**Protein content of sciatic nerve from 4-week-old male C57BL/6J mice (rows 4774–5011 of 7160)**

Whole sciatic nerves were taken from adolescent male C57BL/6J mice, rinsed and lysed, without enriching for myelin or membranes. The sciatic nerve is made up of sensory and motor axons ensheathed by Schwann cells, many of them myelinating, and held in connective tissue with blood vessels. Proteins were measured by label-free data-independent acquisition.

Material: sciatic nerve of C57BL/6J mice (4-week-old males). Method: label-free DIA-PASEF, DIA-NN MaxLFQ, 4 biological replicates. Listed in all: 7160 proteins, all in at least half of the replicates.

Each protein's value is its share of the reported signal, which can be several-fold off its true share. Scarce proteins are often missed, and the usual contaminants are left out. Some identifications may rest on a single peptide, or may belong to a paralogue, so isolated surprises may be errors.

symbol	name	amount (ppm)	detected in
Ssh3	Protein phosphatase Slingshot homolog 3	11	4/4
Nmi	N-myc-interactor	11	4/4
Ikbkb	Inhibitor of nuclear factor kappa-B kinase subunit beta	11	4/4
Mapk8	Mitogen-activated protein kinase 8	11	4/4
Micu3	Calcium uptake protein 3, mitochondrial	11	4/4
Eif5a2	Eukaryotic translation initiation factor 5A-2	11	4/4
Tmem100	Transmembrane protein 100	11	4/4
Nop10	H/ACA ribonucleoprotein complex subunit 3	11	4/4
Vkorc1l1	Vitamin K epoxide reductase complex subunit 1-like protein 1	11	4/4
Pigs	GPI-anchor transamidase component PIGS	11	4/4
Tle1/Tle3	Transducin-like enhancer protein 1	11	4/4
Manba	Beta-mannosidase	11	4/4
Sipa1l1	Signal-induced proliferation-associated 1-like protein 1	11	4/4
Crybg3	Beta/gamma crystallin domain-containing protein 3	11	4/4
Lrrc20	Leucine-rich repeat-containing protein 20	11	4/4
Ddhd2	Triacylglycerol hydrolase DDHD2	11	4/4
Mrs2	Magnesium transporter MRS2 homolog, mitochondrial	11	4/4
Ceacam1	Cell adhesion molecule CEACAM1	11	4/4
Sil1	Nucleotide exchange factor SIL1	11	4/4
Cisd3	CDGSH iron-sulfur domain-containing protein 3, mitochondrial	11	4/4
Habp4	Intracellular hyaluronan-binding protein 4	11	4/4
Gde1	Glycerophosphodiester phosphodiesterase 1	11	4/4
Bcar3	Breast cancer anti-estrogen resistance protein 3 homolog	11	4/4
Hspb2	Heat shock protein beta-2	11	4/4
Prkab2	5'-AMP-activated protein kinase subunit beta-2	10	4/4
Gtf3c1	General transcription factor 3C polypeptide 1	10	4/4
Tmcc3	Transmembrane and coiled-coil domain protein 3	10	4/4
Fxyd6	FXYD domain-containing ion transport regulator 6	10	4/4
Rft1	Man(5)GlcNAc(2)-PP-dolichol translocation protein RFT1	10	4/4
Nsd1	Histone-lysine N-methyltransferase, H3 lysine-36 specific	10	3/4
Sipa1l2	Signal-induced proliferation-associated 1-like protein 2	10	4/4
Nkiras2	NF-kappa-B inhibitor-interacting Ras-like protein 2	10	4/4
Akap10	A-kinase anchor protein 10, mitochondrial	10	4/4
Ddx3y	ATP-dependent RNA helicase DDX3Y	10	4/4
Ankrd13d	Ankyrin repeat domain-containing protein 13D	10	4/4
Lrrk2	Leucine-rich repeat serine/threonine-protein kinase 2	10	4/4
Jcad	Junctional cadherin 5-associated protein	10	4/4
Smpd2	Sphingomyelin phosphodiesterase 2	10	4/4
Cdk6	Cyclin-dependent kinase 6	10	4/4
Trmt5	tRNA (guanine(37)-N(1))-methyltransferase	10	4/4
Mrps22	Small ribosomal subunit protein mS22	10	4/4
Cstf1	Cleavage stimulation factor subunit 1	10	4/4
Tgfbrap1	Transforming growth factor-beta receptor-associated protein 1	10	4/4
Gucy1a1	Guanylate cyclase soluble subunit alpha-1	10	4/4
Sdf4	45 kDa calcium-binding protein	10	4/4
Sp100	Nuclear autoantigen Sp-100	10	4/4
Tnc	Tenascin	10	4/4
Chid1	Chitinase domain-containing protein 1	10	4/4
Smtnl2	Smoothelin-like protein 2	10	4/4
Elac2	Zinc phosphodiesterase ELAC protein 2	10	4/4
Siglec1	Sialoadhesin	10	4/4
Dgkg	Diacylglycerol kinase gamma	10	4/4
Slc25a46	Mitochondrial outer membrane protein SLC25A46	10	4/4
Ankrd44	Serine/threonine-protein phosphatase 6 regulatory ankyrin repeat subunit B	10	4/4
Atg2b	Autophagy-related protein 2 homolog B	10	4/4
Spg7	Mitochondrial inner membrane m-AAA protease component paraplegin	10	4/4
Gmfg	Glia maturation factor gamma	10	4/4
Cpsf2	Cleavage and polyadenylation specificity factor subunit 2	10	4/4
Vps41	Vacuolar protein sorting-associated protein 41 homolog	10	4/4
Msi2	RNA-binding protein Musashi homolog 2	10	4/4
Mark3	MAP/microtubule affinity-regulating kinase 3	10	4/4
Cdkn2aip	CDKN2A-interacting protein	10	4/4
Igsf11	Immunoglobulin superfamily member 11	10	4/4
Clcn7	H(+)/Cl(-) exchange transporter 7	10	4/4
Sepsecs	O-phosphoseryl-tRNA(Sec) selenium transferase	10	4/4
Akap8	A-kinase anchor protein 8	10	4/4
Serpine2	Glia-derived nexin	10	4/4
Ankrd46	Ankyrin repeat domain-containing protein 46	10	4/4
Mrpl45	Large ribosomal subunit protein mL45	10	4/4
Stxbp5l	Syntaxin-binding protein 5-like	10	4/4
Phkg1	Phosphorylase b kinase gamma catalytic chain, skeletal muscle/heart isoform	10	3/4
Lyrm4	LYR motif-containing protein 4	10	4/4
Rad50	DNA repair protein RAD50	10	4/4
Ptprc	Receptor-type tyrosine-protein phosphatase C	10	4/4
Tvp23b	Golgi apparatus membrane protein TVP23 homolog B	10	4/4
Maip1	m-AAA protease-interacting protein 1, mitochondrial	10	4/4
Mrps31	Small ribosomal subunit protein mS31	10	4/4
Eloa	Elongin-A	10	4/4
Lonp2	Lon protease homolog 2, peroxisomal	10	4/4
Ylpm1	YLP motif-containing protein 1	10	4/4
Dgkz	Diacylglycerol kinase zeta	10	4/4
Lpcat1	Lysophosphatidylcholine acyltransferase 1	10	4/4
Pank2/Pank3	Pantothenate kinase 2, mitochondrial	10	4/4
Bckdk	Branched-chain alpha-ketoacid dehydrogenase kinase	10	4/4
Ankle2	Ankyrin repeat and LEM domain-containing protein 2	10	4/4
Rbm15	RNA-binding protein 15	10	4/4
Rps6ka4	Ribosomal protein S6 kinase alpha-4	10	4/4
Map3k11	Mitogen-activated protein kinase kinase kinase 11	10	4/4
Atp5mc2	ATP synthase F(0) complex subunit C2, mitochondrial	10	2/4
Mmrn2	Multimerin-2	10	4/4
Arhgef25	Rho guanine nucleotide exchange factor 25	10	4/4
Ctss	Cathepsin S	10	4/4
Camkmt	Calmodulin-lysine N-methyltransferase	10	4/4
Fam50a	Protein FAM50A	10	4/4
S100a9	Protein S100-A9	10	4/4
Plscr4	Phospholipid scramblase 4	10	4/4
Mrpl21	Large ribosomal subunit protein bL21m	10	4/4
Trim56	E3 ubiquitin-protein ligase TRIM56	10	4/4
Wdr45b	WD repeat domain phosphoinositide-interacting protein 3	10	4/4
Itm2a	Integral membrane protein 2A	10	4/4
Mypn/Palld	Myopalladin	10	4/4
Tbc1d4	TBC1 domain family member 4	10	4/4
Rabac1	Prenylated Rab acceptor protein 1	10	4/4
Gpkow	G-patch domain and KOW motifs-containing protein	10	4/4
Slc27a3	Long-chain fatty acid transport protein 3	10	4/4
Ankib1	Ankyrin repeat and IBR domain-containing protein 1	9.9	4/4
Rictor	Rapamycin-insensitive companion of mTOR	9.9	4/4
Scara3	Scavenger receptor class A member 3	9.9	4/4
Rnase4	Ribonuclease 4	9.9	4/4
Uhrf1bp1l		9.9	4/4
Rbbp5	Retinoblastoma-binding protein 5	9.9	4/4
Mpc2	Mitochondrial pyruvate carrier 2	9.9	4/4
Cyb5r2	NADH-cytochrome b5 reductase 2	9.9	4/4
Efr3b	Protein EFR3 homolog B	9.9	4/4
Dmxl1	DmX-like protein 1	9.9	4/4
Dcun1d2	DCN1-like protein 2	9.9	4/4
Eef1akmt1	EEF1A lysine methyltransferase 1	9.9	4/4
Mrps33	Small ribosomal subunit protein mS33	9.8	4/4
Mcmbp	Mini-chromosome maintenance complex-binding protein	9.8	4/4
Tanc2	Protein TANC2	9.8	4/4
Tdrd7	Tudor domain-containing protein 7	9.8	4/4
Calcoco1	Calcium-binding and coiled-coil domain-containing protein 1	9.8	4/4
Pam16	Mitochondrial import inner membrane translocase subunit TIM16	9.8	4/4
Ganc	Neutral alpha-glucosidase C	9.8	4/4
Pfkfb4	6-phosphofructo-2-kinase/fructose-2,6-bisphosphatase 4	9.8	4/4
Ifit3	Interferon-induced protein with tetratricopeptide repeats 3	9.8	4/4
Ptdss2	Phosphatidylserine synthase 2	9.8	4/4
Tmem123	Porimin	9.8	4/4
Wipf1	WAS/WASL-interacting protein family member 1	9.8	4/4
Kbtbd11	Kelch repeat and BTB domain-containing protein 11	9.8	4/4
Ctu2	Cytoplasmic tRNA 2-thiolation protein 2	9.8	4/4
Ascc1	Activating signal cointegrator 1 complex subunit 1	9.8	4/4
Capn7	Calpain-7	9.7	4/4
Rpp30	Ribonuclease P protein subunit p30	9.7	4/4
Srr	Serine racemase	9.7	4/4
Nup50	Nuclear pore complex protein Nup50	9.7	4/4
Vps8	Vacuolar protein sorting-associated protein 8 homolog	9.7	4/4
Grsf1	G-rich sequence factor 1	9.7	4/4
Ergic2	Endoplasmic reticulum-Golgi intermediate compartment protein 2	9.7	4/4
Kyat1	Kynurenine--oxoglutarate transaminase 1	9.7	4/4
Dph5	Diphthine methyl ester synthase	9.7	4/4
Pafah2	Platelet-activating factor acetylhydrolase 2, cytoplasmic	9.7	4/4
Dtd2	D-aminoacyl-tRNA deacylase 2	9.7	4/4
Tmco1	Calcium load-activated calcium channel	9.7	4/4
Tdrp	Testis development-related protein	9.7	4/4
GOLGA7B	Golgin subfamily A member 7B	9.7	4/4
Mapkapk5	MAP kinase-activated protein kinase 5	9.7	4/4
Acp2	Lysosomal acid phosphatase	9.6	4/4
Prkce	Protein kinase C epsilon type	9.6	4/4
Ms4a4d	Membrane-spanning 4-domains subfamily A member 4D	9.6	4/4
Nf2	Merlin	9.6	4/4
Tm9sf1	Transmembrane 9 superfamily member 1	9.6	4/4
Exosc6	Exosome complex component MTR3	9.6	4/4
Usf2	Upstream stimulatory factor 2	9.6	4/4
Pld2	Phospholipase D2	9.6	4/4
Atrx	Transcriptional regulator ATRX	9.6	4/4
Taco1	Translational activator of cytochrome c oxidase 1	9.6	4/4
Cdc123	Translation initiation factor eIF2 assembly protein	9.6	4/4
Crygs	Gamma-crystallin S	9.6	3/4
Vti1a	Vesicle transport through interaction with t-SNAREs homolog 1A	9.6	4/4
Irs2	Insulin receptor substrate 2	9.6	4/4
S100a16	Protein S100-A16	9.6	4/4
Dstyk	Dual serine/threonine and tyrosine protein kinase	9.6	4/4
Stn1	CST complex subunit STN1	9.5	4/4
Smg9	Nonsense-mediated mRNA decay factor SMG9	9.5	4/4
Ubap1	Ubiquitin-associated protein 1	9.5	4/4
Dmac2l	ATP synthase subunit s, mitochondrial	9.5	4/4
Serpina3f/Serpina3k/Serpina3m	Serine protease inhibitor A3F	9.5	4/4
Dok2	Docking protein 2	9.5	4/4
Exosc5	Exosome complex component RRP46	9.5	4/4
Timm29	Mitochondrial import inner membrane translocase subunit Tim29	9.5	4/4
Mrpl11	Large ribosomal subunit protein uL11m	9.5	4/4
Actr3b	Actin-related protein 3B	9.5	4/4
Tmub1	Transmembrane and ubiquitin-like domain-containing protein 1	9.5	4/4
Dock3	Dedicator of cytokinesis protein 3	9.5	4/4
Ifnar2	Interferon alpha/beta receptor 2	9.5	4/4
Ttc5	Tetratricopeptide repeat protein 5	9.5	4/4
Zc3h14	Zinc finger CCCH domain-containing protein 14	9.5	4/4
Commd9	COMM domain-containing protein 9	9.5	4/4
Mad1l1	Mitotic spindle assembly checkpoint protein MAD1	9.5	4/4
Coq6	Ubiquinone biosynthesis monooxygenase COQ6, mitochondrial	9.5	4/4
Grk5/Grk6	G protein-coupled receptor kinase 5	9.5	4/4
Tubgcp4	Gamma-tubulin complex component 4	9.4	4/4
Trim72	Tripartite motif-containing protein 72	9.4	4/4
Atxn3	Ataxin-3	9.4	4/4
Inpp5k	Inositol polyphosphate 5-phosphatase K	9.4	4/4
Oaf	Out at first protein homolog	9.4	4/4
Alox12	Polyunsaturated fatty acid lipoxygenase ALOX12	9.4	4/4
Wdr45	WD repeat domain phosphoinositide-interacting protein 4	9.4	4/4
Chchd2	Coiled-coil-helix-coiled-coil-helix domain-containing protein 2	9.4	4/4
Ik	Protein Red	9.4	4/4
Mrps34	Small ribosomal subunit protein mS34	9.4	4/4
Krt19	Keratin, type I cytoskeletal 19	9.4	4/4
Mfge8	Lactadherin	9.4	4/4
Itpkc	Inositol-trisphosphate 3-kinase C	9.4	4/4
Pgs1	CDP-diacylglycerol--glycerol-3-phosphate 3-phosphatidyltransferase, mitochondrial	9.4	4/4
Cacna2d3	Voltage-dependent calcium channel subunit alpha-2/delta-3	9.4	4/4
Tor3a	Torsin-3A	9.4	4/4
Spon1	Spondin-1	9.4	4/4
Ten1	CST complex subunit TEN1	9.4	2/4
Scn3b	Sodium channel regulatory subunit beta-3	9.4	4/4
Dap3	Small ribosomal subunit protein mS29	9.4	4/4
Tap1	Antigen peptide transporter 1	9.3	4/4
Rph3a	Rabphilin-3A	9.3	4/4
Mrpl24	Large ribosomal subunit protein uL24m	9.3	4/4
Peak1	Inactive tyrosine-protein kinase PEAK1	9.3	4/4
Snapin	SNARE-associated protein Snapin	9.3	4/4
Prickle2	Prickle-like protein 2	9.3	4/4
Rab9b	Ras-related protein Rab-9B	9.3	4/4
Gga3	ADP-ribosylation factor-binding protein GGA3	9.3	4/4
Psmd10	26S proteasome non-ATPase regulatory subunit 10	9.3	3/4
Ocrl	Inositol polyphosphate 5-phosphatase OCRL	9.3	4/4
Tnfaip8	Tumor necrosis factor alpha-induced protein 8	9.3	4/4
Dennd1a	DENN domain-containing protein 1A	9.3	4/4
Sox10	Transcription factor SOX-10	9.3	4/4
Galt	Galactose-1-phosphate uridylyltransferase	9.3	4/4
Wdsub1	WD repeat, SAM and U-box domain-containing protein 1	9.3	4/4
Nod1	Nucleotide-binding oligomerization domain-containing protein 1	9.3	4/4
Rps6ka2	Ribosomal protein S6 kinase alpha-2	9.3	4/4
Klhl41	Kelch-like protein 41	9.3	4/4
Cstf2	Cleavage stimulation factor subunit 2	9.3	4/4
Plxna4	Plexin-A4	9.3	4/4
Fndc3a	Fibronectin type-III domain-containing protein 3A	9.3	4/4
Txndc9	Thioredoxin domain-containing protein 9	9.3	4/4
Gas2l1	GAS2-like protein 1	9.3	4/4
Cdc73	Parafibromin	9.3	4/4
Wfs1	Wolframin	9.2	4/4
D17h6s53e	Uncharacterized protein C6orf47 homolog	9.2	4/4
Msrb2	Methionine-R-sulfoxide reductase B2, mitochondrial	9.2	4/4
Ncoa6	Nuclear receptor coactivator 6	9.2	3/4
Cul7	Cullin-7	9.2	4/4
Myo3b	Myosin-IIIb	9.2	4/4
Tbrg4	FAST kinase domain-containing protein 4	9.2	4/4
Ppp4r1	Serine/threonine-protein phosphatase 4 regulatory subunit 1	9.2	4/4
Ctdp1	RNA polymerase II subunit A C-terminal domain phosphatase	9.2	4/4
Dvl2	Segment polarity protein dishevelled homolog DVL-2	9.2	4/4
Lpl	Lipoprotein lipase	9.2	4/4
Ubtd2	Ubiquitin domain-containing protein 2	9.2	4/4